## Plasmodium falciparum PF3D7_0608500 Proteasome subunit alpha type-2, putative [C6KST3]

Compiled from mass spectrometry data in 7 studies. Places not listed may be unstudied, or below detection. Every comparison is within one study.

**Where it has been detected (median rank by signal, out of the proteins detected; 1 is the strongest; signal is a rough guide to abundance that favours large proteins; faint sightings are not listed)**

  stage V gametocytes: no. 140 of 2300 (1 study)
  cultured cells: no. 220 of 3800 (2 studies, 200 to 240)
  asexual blood stage (Plasmodium falciparum with Homo sapiens): no. 280 of 5900 (1 study)
  cultured cells (Plasmodium falciparum with Homo sapiens): no. 190 of 2500 (1 study)
  gametocytes: no. 960 of 4300 (1 study)

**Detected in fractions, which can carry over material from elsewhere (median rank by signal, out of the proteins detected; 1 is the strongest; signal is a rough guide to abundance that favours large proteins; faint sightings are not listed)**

  gametocytes, 25-35% sucrose fraction: no. 320 of 1600 (1 study)
  gametocytes, 45-60% sucrose fraction: no. 380 of 1700 (1 study)
  gametocytes, 35-45% sucrose fraction: no. 420 of 1700 (1 study)

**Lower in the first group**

  Plasmodium falciparum parasites in cultured human red blood cells, whole cell lysate; GID1 knockout vs wild type: 1.5x (n=5)
  Plasmodium falciparum parasites in cultured human red blood cells, whole cell lysate; GID2 knockout vs wild type: 1.9x (n=5)
  Plasmodium falciparum IGP2 gametocytes in cultured human red blood cells; DPL deletion vs wild type, day 12: 1.5x (n=4)

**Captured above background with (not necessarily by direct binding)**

  streptavidin pull-downs from schizont-stage Plasmodium falciparum NF54 parasites cultured in human erythrocytes; PfSAMS-GFP-BirA pull-down vs wild-type NF54 control pull-down: 3.8x (n=3)